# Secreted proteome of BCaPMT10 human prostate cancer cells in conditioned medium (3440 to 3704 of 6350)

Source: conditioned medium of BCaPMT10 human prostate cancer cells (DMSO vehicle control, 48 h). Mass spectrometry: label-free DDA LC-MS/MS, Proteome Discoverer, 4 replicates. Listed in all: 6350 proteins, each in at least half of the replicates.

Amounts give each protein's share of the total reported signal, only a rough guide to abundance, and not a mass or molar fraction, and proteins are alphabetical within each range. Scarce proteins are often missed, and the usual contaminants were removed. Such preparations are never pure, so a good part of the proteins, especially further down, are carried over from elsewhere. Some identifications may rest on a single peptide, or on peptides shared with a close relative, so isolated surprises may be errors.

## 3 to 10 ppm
Aladin (AAAS) [Q9NRG9]: usual location: nucleus and nuclear pore complex; Alpha-aminoadipic semialdehyde synthase, mitochondrial (AASS) [Q9UDR5]: usual location: mitochondrion; ATP-binding cassette sub-family B member 10, mitochondrial (ABCB10) [Q9NRK6]: usual location: mitochondrion; Probable inactive 1-aminocyclopropane-1-carboxylate synthase-like protein 2 (ACCSL) [Q4AC99]; Acyl-coenzyme A thioesterase 11 (ACOT11) [Q8WXI4]: usual location: mitochondrion and cytoplasm; Peroxisomal acyl-coenzyme A oxidase 1 (ACOX1) [Q15067]: usual location: peroxisome; Actin-like protein 6B (ACTL6B) [O94805]: usual location: nucleus; Actin-related protein 3C (ACTR3C) [Q9C0K3]; Disintegrin and metalloproteinase domain-containing protein 8 (ADAM8) [P78325]: usual location: membrane; Adhesion G protein-coupled receptor E5 (ADGRE5) [P48960]: usual location: cell membrane and secreted.
Acireductone dioxygenase (ADI1) [Q9BV57]: usual location: cytoplasm and nucleus; Adipogenesis regulatory factor (ADIRF) [Q15847]: usual location: nucleus; Beta-2 adrenergic receptor (ADRB2) [P07550]: usual location: cell membrane and early endosome; 1-acyl-sn-glycerol-3-phosphate acyltransferase epsilon (AGPAT5) [Q9NUQ2]: usual location: endoplasmic reticulum and nucleus; Ferroptosis suppressor protein 1 (AIFM2) [Q9BRQ8]: usual location: lipid droplet and cell membrane; A-kinase anchor protein 8-like (AKAP8L) [Q9ULX6]: usual location: nucleus and pml body; Dolichyl-phosphate beta-glucosyltransferase (ALG5) [Q9Y673]: usual location: endoplasmic reticulum; Apolipoprotein L2 (APOL2) [Q9BQE5]: usual location: cytoplasm; Serine/threonine-protein kinase A-Raf (ARAF) [P10398]; Arf-GAP with Rho-GAP domain, ANK repeat and PH domain-containing protein 2 (ARAP2) [Q8WZ64]: usual location: cytoplasm.
Cyclic AMP-dependent transcription factor ATF-6 alpha (ATF6) [P18850]: usual location: endoplasmic reticulum and Golgi; Ubiquitin-like modifier-activating enzyme ATG7 (ATG7) [O95352]: usual location: cytoplasm and preautophagosomal structure; Atlastin-3 (ATL3) [Q6DD88]: usual location: endoplasmic reticulum; Copper transport protein ATOX1 (ATOX1) [O00244]; Phospholipid-transporting ATPase VA (ATP10A) [O60312]: usual location: cell membrane and endoplasmic reticulum; Calcium-transporting ATPase type 2C member 1 (ATP2C1) [P98194]: usual location: Golgi; Phospholipid-transporting ATPase IB (ATP8A2) [Q9NTI2]: usual location: membrane and Golgi; ATP synthase mitochondrial F1 complex assembly factor 1 (ATPAF1) [Q5TC12]: usual location: mitochondrion; B-cell lymphoma/leukemia 10 (BCL10) [O95999]: usual location: cytoplasm and perinuclear region; Serine/threonine-protein kinase B-raf (BRAF) [P15056]: usual location: nucleus and cytoplasm.
Bromodomain-containing protein 2 (BRD2) [P25440]: usual location: nucleus and chromosome; BRI3-binding protein (BRI3BP) [Q8WY22]: usual location: mitochondrion; Splicing factor C9orf78 (C9orf78) [Q9NZ63]: usual location: nucleus and chromosome; Carbonic anhydrase 9 (CA9) [Q16790]: usual location: nucleus and nucleolus; Caspase-1 (CASP1) [P29466]: usual location: cytoplasm and cell membrane; Caveolin-2 (CAV2) [P51636]: usual location: nucleus and cytoplasm; Coiled-coil domain-containing protein 148 (CCDC148) [Q8NFR7]; CD276 antigen (CD276) [Q5ZPR3]: usual location: membrane; Testis-specific chromodomain protein Y 2 (CDY2A) [Q9Y6F7]: usual location: nucleus; Centrosomal AT-AC splicing factor (CENATAC) [Q86UT8]: usual location: cytoplasm and cytoskeleton.
Cilia- and flagella-associated protein 45 (CFAP45) [Q9UL16]: usual location: cytoplasm and cytoskeleton; Cilia- and flagella-associated protein 54 (CFAP54) [Q96N23]: usual location: cytoplasm and cytoskeleton; N-chimaerin (CHN1) [P15882]; Chromatin target of PRMT1 protein (CHTOP) [Q9Y3Y2]: usual location: nucleus and nucleolus; Creatine kinase M-type (CKM) [P06732]: usual location: cytoplasm; Chloride channel CLIC-like protein 1 (CLCC1) [Q96S66]: usual location: endoplasmic reticulum; Contactin-2 (CNTN2) [Q02246]: usual location: cell membrane; Collagen alpha-2(V) chain (COL5A2) [P05997]: usual location: secreted and extracellular space; Cyclic AMP-responsive element-binding protein 1 (CREB1) [P16220]: usual location: nucleus; Protein CREG1 (CREG1) [O75629]: usual location: secreted.
RNA polymerase II subunit A C-terminal domain phosphatase (CTDP1) [Q9Y5B0]: usual location: nucleus and cytoplasm; Catenin delta-2 (CTNND2) [Q9UQB3]: usual location: nucleus and cell junction; 25-hydroxyvitamin D-1 alpha hydroxylase, mitochondrial (CYP27B1) [O15528]: usual location: mitochondrion; DDB1- and CUL4-associated factor 13 (DCAF13) [Q9NV06]: usual location: nucleus and nucleolus; Protocadherin-16 (DCHS1) [Q96JQ0]: usual location: cell membrane; m7GpppX diphosphatase (DCPS) [Q96C86]: usual location: cytoplasm and nucleus; Putative hydrolase DDAH2 (DDAH2) [O95865]: usual location: cytoplasm and mitochondrion; Probable ATP-dependent RNA helicase DDX52 (DDX52) [Q9Y2R4]: usual location: nucleus and nucleolus; Disks large-associated protein 5 (DLGAP5) [Q15398]: usual location: nucleus and cytoplasm; Delta-like protein 1 (DLL1) [O00548]: usual location: apical cell membrane and cell junction.
Doublesex- and mab-3-related transcription factor 2 (DMRT2) [Q9Y5R5]: usual location: nucleus; Dynein axonemal heavy chain 14 (DNAH14) [Q0VDD8]: usual location: cytoplasm and cytoskeleton; DnaJ homolog subfamily C member 2 (DNAJC2) [Q99543]: usual location: nucleus and cytoplasm; Dihydropyrimidinase (DPYS) [Q14117]; D-aminoacyl-tRNA deacylase 1 (DTD1) [Q8TEA8]: usual location: nucleus and cytoplasm; Dual specificity protein phosphatase 3 (DUSP3) [P51452]: usual location: nucleus and cytoplasm; Segment polarity protein dishevelled homolog DVL-2 (DVL2) [O14641]: usual location: cell membrane and cytoplasm; Nondiscriminating glutamyl-tRNA synthetase EARS2, mitochondrial (EARS2) [Q5JPH6]: usual location: mitochondrion; EF-hand domain-containing protein D1 (EFHD1) [Q9BUP0]: usual location: mitochondrion; Endosome/lysosome-associated apoptosis and autophagy regulator 1 (ELAPOR1) [Q6UXG2]: usual location: cell membrane and late endosome membrane.
ELAV-like protein 4 (ELAVL4) [P26378]: usual location: cytoplasm and perikaryon; Endoplasmic reticulum membrane protein complex subunit 7 (EMC7) [Q9NPA0]: usual location: endoplasmic reticulum; Echinoderm microtubule-associated protein-like 5 (EML5) [Q05BV3]: usual location: cytoplasm and cytoskeleton; Protein eva-1 homolog A (EVA1A) [Q9H8M9]: usual location: endoplasmic reticulum and lysosome; Exocyst complex component 7 (EXOC7) [Q9UPT5]: usual location: cytoplasm and cytosol; Exosome complex component RRP45 (EXOSC9) [Q06265]: usual location: cytoplasm and nucleus; Fatty acid-binding protein, heart (FABP3) [P05413]: usual location: cytoplasm; Protein FAM98A (FAM98A) [Q8NCA5]; RNA 2'-O-methyltransferase FBLL1 (FBLL1) [A6NHQ2]: usual location: nucleus and nucleolus; Fermitin family homolog 2 (FERMT2) [Q96AC1]: usual location: cytoplasm and cell cortex.
FK506-binding protein 15 (FKBP15) [Q5T1M5]: usual location: cytoplasm and cell projection; Peptidyl-prolyl cis-trans isomerase FKBP9 (FKBP9) [O95302]: usual location: endoplasmic reticulum; Ketosamine-3-kinase (FN3KRP) [Q9HA64]; 1,4-alpha-glucan-branching enzyme (GBE1) [Q04446]; Glycine N-acyltransferase-like protein 2 (GLYATL2) [Q8WU03]: usual location: endoplasmic reticulum; Cytokine-like nuclear factor N-PAC (GLYR1) [Q49A26]: usual location: nucleus and chromosome; Golgin subfamily A member 8Q (GOLGA8Q) [H3BV12]; Golgi SNAP receptor complex member 1 (GOSR1) [O95249]: usual location: Golgi; Probable glutathione peroxidase 8 (GPX8) [Q8TED1]: usual location: membrane; GrpE protein homolog 2, mitochondrial (GRPEL2) [Q8TAA5]: usual location: mitochondrion.
Glutathione S-transferase kappa 1 (GSTK1) [Q9Y2Q3]: usual location: peroxisome; General transcription factor 3C polypeptide 4 (GTF3C4) [Q9UKN8]: usual location: nucleus; Very-long-chain (3R)-3-hydroxyacyl-CoA dehydratase 2 (HACD2) [Q6Y1H2]: usual location: endoplasmic reticulum; Hyaluronan and proteoglycan link protein 1 (HAPLN1) [P10915]: usual location: secreted and extracellular space; Histidine--tRNA ligase, mitochondrial (HARS2) [P49590]: usual location: mitochondrion; Histone deacetylase 11 (HDAC11) [Q96DB2]: usual location: nucleus; Protein HEXIM1 (HEXIM1) [O94992]: usual location: nucleus and cytoplasm; Antiviral innate immune response effector IFIT1 (IFIT1) [P09914]: usual location: cytoplasm; Importin-13 (IPO13) [O94829]: usual location: cytoplasm and nucleus; Protein jagged-2 (JAG2) [Q9Y219]: usual location: membrane.
Kinesin-like protein KIF3B (KIF3B) [O15066]: usual location: cytoplasm and cytoskeleton; Mast/stem cell growth factor receptor Kit (KIT) [P10721]: usual location: cell membrane and cytoplasm; Kelch-like protein 22 (KLHL22) [Q53GT1]: usual location: cytoplasm and cytosol; Kelch-like protein 7 (KLHL7) [Q8IXQ5]: usual location: nucleus and cytoplasm; Importin subunit alpha-4 (KPNA3) [O00505]: usual location: cytoplasm and nucleus; Importin subunit alpha-6 (KPNA5) [O15131]: usual location: cytoplasm; KRR1 small subunit processome component homolog (KRR1) [Q13601]: usual location: nucleus and nucleolus; LEM domain-containing protein 2 (LEMD2) [Q8NC56]: usual location: nucleus and cytoplasm; LIM/homeobox protein Lhx6 (LHX6) [Q9UPM6]: usual location: nucleus; Protein LLP homolog (LLPH) [Q9BRT6]: usual location: nucleus and nucleolus.
LIM and cysteine-rich domains protein 1 (LMCD1) [Q9NZU5]: usual location: cytoplasm and nucleus; Lysophospholipid acyltransferase LPCAT4 (LPCAT4) [Q643R3]: usual location: endoplasmic reticulum; LRP2-binding protein (LRP2BP) [Q9P2M1]: usual location: cytoplasm; Leucine-rich repeat-containing protein 57 (LRRC57) [Q8N9N7]: usual location: membrane; Macoilin (MACO1) [Q8N5G2]: usual location: nucleus and cell projection; Melanoma-associated antigen 12 (MAGEA12) [P43365]; Mastermind-like protein 2 (MAML2) [Q8IZL2]: usual location: nucleus; Muscleblind-like protein 1 (MBNL1) [Q9NR56]: usual location: nucleus and cytoplasm; Muscleblind-like protein 2 (MBNL2) [Q5VZF2]: usual location: nucleus and cytoplasm; Mediator of RNA polymerase II transcription subunit 12-like protein (MED12L) [Q86YW9]: usual location: nucleus.
Mediator of RNA polymerase II transcription subunit 14 (MED14) [O60244]: usual location: nucleus; Menin (MEN1) [O00255]: usual location: nucleus; Tyrosine-protein kinase Mer (MERTK) [Q12866]: usual location: cell membrane; Mitofusin-2 (MFN2) [O95140]: usual location: mitochondrion; Melanoma inhibitory activity protein 2 (MIA2) [Q96PC5]: usual location: endoplasmic reticulum; MMS19 nucleotide excision repair protein homolog (MMS19) [Q96T76]: usual location: nucleus and cytoplasm; Meiotic nuclear division protein 1 homolog (MND1) [Q9BWT6]: usual location: nucleus; Meiosis-specific nuclear structural protein 1 (MNS1) [Q8NEH6]: usual location: nucleus and cytoplasm; Vacuolar fusion protein MON1 homolog A (MON1A) [Q86VX9]; U3 small nucleolar ribonucleoprotein protein MPP10 (MPHOSPH10) [O00566]: usual location: nucleus and nucleolus.
Large ribosomal subunit protein uL1m (MRPL1) [Q9BYD6]: usual location: mitochondrion; Large ribosomal subunit protein uL15m (MRPL15) [Q9P015]: usual location: mitochondrion; Large ribosomal subunit protein uL2m (MRPL2) [Q5T653]: usual location: mitochondrion; Large ribosomal subunit protein mL49 (MRPL49) [Q13405]: usual location: mitochondrion; Large ribosomal subunit protein mL53 (MRPL53) [Q96EL3]: usual location: mitochondrion; Large ribosomal subunit protein mL55 (MRPL55) [Q7Z7F7]: usual location: mitochondrion; Mitochondrial carrier homolog 1 (MTCH1) [Q9NZJ7]: usual location: mitochondrion; Translation initiation factor IF-2, mitochondrial (MTIF2) [P46199]: usual location: mitochondrion; Metaxin-2 (MTX2) [O75431]: usual location: mitochondrion; Major vault protein (MVP) [Q14764]: usual location: cytoplasm and nucleus.
c-Myc-binding protein (MYCBP) [Q99417]: usual location: cytoplasm and nucleus; Myomesin-3 (MYOM3) [Q5VTT5]: usual location: cytoplasm and myofibril; NEDD4-binding protein 1 (N4BP1) [O75113]: usual location: cytoplasm and cytosol; N-alpha-acetyltransferase 11 (NAA11) [Q9BSU3]: usual location: cytoplasm and nucleus; Beta-soluble NSF attachment protein (NAPB) [Q9H115]: usual location: membrane; NADH dehydrogenase [ubiquinone] 1 beta subcomplex subunit 5, mitochondrial (NDUFB5) [O43674]: usual location: mitochondrion; NADH dehydrogenase [ubiquinone] iron-sulfur protein 7, mitochondrial (NDUFS7) [O75251]: usual location: mitochondrion; NADH dehydrogenase [ubiquinone] flavoprotein 2, mitochondrial (NDUFV2) [P19404]: usual location: mitochondrion; NACHT, LRR and PYD domains-containing protein 2 (NLRP2) [Q9NX02]: usual location: cytoplasm; Nicotinamide N-methyltransferase (NNMT) [P40261]: usual location: cytoplasm.
Nitric oxide-associated protein 1 (NOA1) [Q8NC60]: usual location: mitochondrion; U3 small nucleolar RNA-associated protein NOL7 (NOL7) [Q9UMY1]: usual location: nucleus and nucleolus; Nucleolar protein 9 (NOP9) [Q86U38]; Nuclear receptor subfamily 2 group C member 1 (NR2C1) [P13056]: usual location: nucleus and pml body; Neuropilin-2 (NRP2) [O60462]: usual location: membrane and secreted; NudC domain-containing protein 1 (NUDCD1) [Q96RS6]: usual location: cytoplasm and nucleus; Origin recognition complex subunit 1 (ORC1) [Q13415]: usual location: nucleus; Ubiquitin thioesterase otulin (OTULIN) [Q96BN8]: usual location: cytoplasm; Protein PBDC1 (PBDC1) [Q9BVG4]; Prenylcysteine oxidase 1 (PCYOX1) [Q9UHG3]: usual location: lysosome.
Choline-phosphate cytidylyltransferase B (PCYT1B) [Q9Y5K3]: usual location: cytoplasm and endoplasmic reticulum; Programmed cell death protein 4 (PDCD4) [Q53EL6]: usual location: nucleus and cytoplasm; High affinity cAMP-specific and IBMX-insensitive 3',5'-cyclic phosphodiesterase 8A (PDE8A) [O60658]; Phosphoacetylglucosamine mutase (PGM3) [O95394]; Phosphatase and actin regulator 2 (PHACTR2) [O75167]: usual location: membrane; Pleckstrin homology-like domain family B member 2 (PHLDB2) [Q86SQ0]: usual location: cytoplasm and cell cortex; GPI-anchor transamidase (PIGK) [Q92643]: usual location: endoplasmic reticulum; PITH domain-containing protein 1 (PITHD1) [Q9GZP4]: usual location: cytoplasm; Plakophilin-4 (PKP4) [Q99569]: usual location: cell junction and desmosome; Pleckstrin homology domain-containing family D member 1 (PLEKHD1) [A6NEE1].
Pleiotropic regulator 1 (PLRG1) [O43660]: usual location: nucleus; Phospholipid scramblase 1 (PLSCR1) [O15162]: usual location: cell membrane and nucleus; Myelin P2 protein (PMP2) [P02689]: usual location: cytoplasm; Patatin-like phospholipase domain-containing protein 7 (PNPLA7) [Q6ZV29]: usual location: endoplasmic reticulum and lipid droplet; Protein POF1B (POF1B) [Q8WVV4]: usual location: cell junction and tight junction; DNA polymerase beta (POLB) [P06746]: usual location: nucleus and cytoplasm; DNA-directed RNA polymerase III subunit RPC3 (POLR3C) [Q9BUI4]: usual location: nucleus; Phosphopantothenate--cysteine ligase (PPCS) [Q9HAB8]; Peptidyl-prolyl cis-trans isomerase-like 4 (PPIL4) [Q8WUA2]: usual location: nucleus; Serine/threonine-protein phosphatase PP1-gamma catalytic subunit (PPP1CC) [P36873]: usual location: cytoplasm and nucleus.
Protein phosphatase 1 regulatory subunit 14B (PPP1R14B) [Q96C90]: usual location: cytoplasm; Serine/threonine-protein phosphatase 6 catalytic subunit (PPP6C) [O00743]: usual location: mitochondrion and cytoplasm; PR domain zinc finger protein 8 (PRDM8) [Q9NQV8]: usual location: nucleus; Prolyl endopeptidase-like (PREPL) [Q4J6C6]: usual location: cytoplasm and cytosol; cAMP-dependent protein kinase catalytic subunit alpha (PRKACA) [P17612]: usual location: cytoplasm and cell membrane; Interferon-inducible double-stranded RNA-dependent protein kinase activator A (PRKRA) [O75569]: usual location: cytoplasm and perinuclear region; Pre-mRNA-splicing factor 38B (PRPF38B) [Q5VTL8]: usual location: nucleus; Phosphoribosyl pyrophosphate synthase-associated protein 2 (PRPSAP2) [O60256]; Proteasome activator complex subunit 4 (PSME4) [Q14997]: usual location: cytoplasm and cytosol; Proteasome assembly chaperone 2 (PSMG2) [Q969U7]: usual location: nucleus.
Serine/threonine-protein phosphatase 2A activator (PTPA) [Q15257]: usual location: cytoplasm and nucleus; Tyrosine-protein phosphatase non-receptor type 12 (PTPN12) [Q05209]: usual location: cytoplasm and cell junction; Putative peptidyl-tRNA hydrolase PTRHD1 (PTRHD1) [Q6GMV3]; Ran-binding protein 3 (RANBP3) [Q9H6Z4]: usual location: cytoplasm and nucleus; Probable RNA-binding protein 23 (RBM23) [Q86U06]: usual location: nucleus; RNA-binding protein 27 (RBM27) [Q9P2N5]: usual location: cytoplasm and nucleus; RNA-binding motif protein, X-linked 2 (RBMX2) [Q9Y388]: usual location: nucleus; ATP-dependent DNA helicase Q4 (RECQL4) [O94761]: usual location: cytoplasm and nucleus; 2-iminobutanoate/2-iminopropanoate deaminase (RIDA) [P52758]: usual location: cytoplasm and nucleus; Receptor-interacting serine/threonine-protein kinase 4 (RIPK4) [P57078]: usual location: cytoplasm and membrane.
E3 ubiquitin-protein transferase RMND5B (RMND5B) [Q96G75]: usual location: cytoplasm and cytosol; mRNA cap guanine-N(7) methyltransferase (RNMT) [O43148]: usual location: nucleus; Protein rogdi homolog (ROGDI) [Q9GZN7]: usual location: nucleus and presynapse; Ribose-5-phosphate isomerase (RPIA) [P49247]; Ribonuclease P protein subunit p30 (RPP30) [P78346]: usual location: nucleus and nucleolus; Active regulator of SIRT1 (RPS19BP1) [Q86WX3]: usual location: nucleus and nucleolus; Ras suppressor protein 1 (RSU1) [Q15404]; RNA polymerase-associated protein RTF1 homolog (RTF1) [Q92541]: usual location: nucleus and nucleoplasm; Sodium channel protein type 11 subunit alpha (SCN11A) [Q9UI33]: usual location: cell membrane; Sodium channel protein type 1 subunit alpha (SCN1A) [P35498]: usual location: cell membrane.
Nucleoporin SEH1 (SEH1L) [Q96EE3]: usual location: chromosome and centromere; Endophilin-A1 (SH3GL2) [Q99962]: usual location: cytoplasm and membrane; Endophilin-B2 (SH3GLB2) [Q9NR46]: usual location: cytoplasm; SHC SH2 domain-binding protein 1 (SHCBP1) [Q8NEM2]: usual location: midbody and cytoplasm; E3 ubiquitin-protein ligase SHPRH (SHPRH) [Q149N8]; Mitochondrial 2-oxoglutarate/malate carrier protein (SLC25A11) [Q02978]: usual location: mitochondrion; Mitochondrial adenyl nucleotide antiporter SLC25A23 (SLC25A23) [Q9BV35]: usual location: mitochondrion; Mitochondrial basic amino acids transporter (SLC25A29) [Q8N8R3]: usual location: mitochondrion; Adenosine 3'-phospho 5'-phosphosulfate transporter 1 (SLC35B2) [Q8TB61]: usual location: Golgi; Sodium- and chloride-dependent creatine transporter 1 (SLC6A8) [P48029]: usual location: cell membrane and apical cell membrane.
SAFB-like transcription modulator (SLTM) [Q9NWH9]: usual location: nucleus; Small integral membrane protein 12 (SMIM12) [Q96EX1]: usual location: membrane; Small integral membrane protein 34B (SMIM34) [P0DPE8]; Survival motor neuron protein (SMN1) [Q16637]: usual location: nucleus and gem; Sorting nexin-17 (SNX17) [Q15036]: usual location: cytoplasm and early endosome; Sterol O-acyltransferase 1 (SOAT1) [P35610]: usual location: endoplasmic reticulum; C-Jun-amino-terminal kinase-interacting protein 4 (SPAG9) [O60271]: usual location: cytoplasm and perinuclear region; Mitochondrial inner membrane m-AAA protease component paraplegin (SPG7) [Q9UQ90]: usual location: mitochondrion; Syntaxin-12 (STX12) [Q86Y82]: usual location: endosome membrane and Golgi; ATP-dependent RNA helicase SUPV3L1, mitochondrial (SUPV3L1) [Q8IYB8]: usual location: nucleus and mitochondrion.
Switch-associated protein 70 (SWAP70) [Q9UH65]: usual location: cytoplasm and cell membrane; Nesprin-2 (SYNE2) [Q8WXH0]: usual location: nucleus and sarcoplasmic reticulum membrane; E3 ubiquitin-protein ligase synoviolin (SYVN1) [Q86TM6]: usual location: endoplasmic reticulum; Transcription initiation factor TFIID subunit 7 (TAF7) [Q15545]: usual location: nucleus; Serine/threonine-protein kinase TAO2 (TAOK2) [Q9UL54]: usual location: cytoplasmic vesicle membrane and cytoplasm; Transcription elongation factor A protein-like 4 (TCEAL4) [Q96EI5]: usual location: nucleus; Teneurin-4 (TENM4) [Q6N022]: usual location: cell membrane and cell projection; Tolloid-like protein 2 (TLL2) [Q9Y6L7]: usual location: secreted; Transmembrane protein 33 (TMEM33) [P57088]: usual location: endoplasmic reticulum and melanosome; Tensin-2 (TNS2) [Q63HR2]: usual location: cell junction and focal adhesion.
Trafficking protein particle complex subunit 11 (TRAPPC11) [Q7Z392]: usual location: Golgi; Trafficking protein particle complex subunit 3 (TRAPPC3) [O43617]: usual location: Golgi and endoplasmic reticulum; Transcriptional-regulating factor 1 (TRERF1) [Q96PN7]: usual location: nucleus; E3 ubiquitin-protein ligase TRIM38 (TRIM38) [O00635]: usual location: cytoplasm; Telomerase RNA component interacting RNase (TRIR) [Q9BQ61]; Tetratricopeptide repeat protein 27 (TTC27) [Q6P3X3]; Terminal uridylyltransferase 7 (TUT7) [Q5VYS8]: usual location: cytoplasm; Ubiquitin-like protein 5 (UBL5) [Q9BZL1]: usual location: cytoplasm and nucleus; UBX domain-containing protein 1 (UBXN1) [Q04323]: usual location: cytoplasm; Uroporphyrinogen decarboxylase (UROD) [P06132]: usual location: cytoplasm and cytosol.
U3 small nucleolar RNA-associated protein 18 homolog (UTP18) [Q9Y5J1]: usual location: nucleus and nucleolus; Utrophin (UTRN) [P46939]: usual location: postsynaptic cell membrane and cytoplasm; Vang-like protein 1 (VANGL1) [Q8TAA9]: usual location: cell membrane; Intermembrane lipid transfer protein VPS13B (VPS13B) [Q7Z7G8]: usual location: recycling endosome membrane and cytoplasmic vesicle; Wings apart-like protein homolog (WAPL) [Q7Z5K2]: usual location: nucleus and chromosome; WASH complex subunit 5 (WASHC5) [Q12768]: usual location: cytoplasm and cytosol; Protein wntless homolog (WLS) [Q5T9L3]: usual location: Golgi and cytoplasmic vesicle membrane; Protein Wnt-6 (WNT6) [Q9Y6F9]: usual location: secreted and extracellular space; WW domain-containing oxidoreductase (WWOX) [Q9NZC7]: usual location: cytoplasm and nucleus; Exportin-4 (XPO4) [Q9C0E2]: usual location: cytoplasm and nucleus.
DNA repair protein XRCC4 (XRCC4) [Q13426]: usual location: nucleus and chromosome; Y-box-binding protein 3 (YBX3) [P16989]: usual location: cytoplasm and nucleus; Protein YIPF3 (YIPF3) [Q9GZM5]: usual location: cell membrane and cytoplasm; Zinc finger protein 318 (ZNF318) [Q5VUA4]: usual location: nucleus; Zinc finger protein 771 (ZNF771) [Q7L3S4]: usual location: nucleus.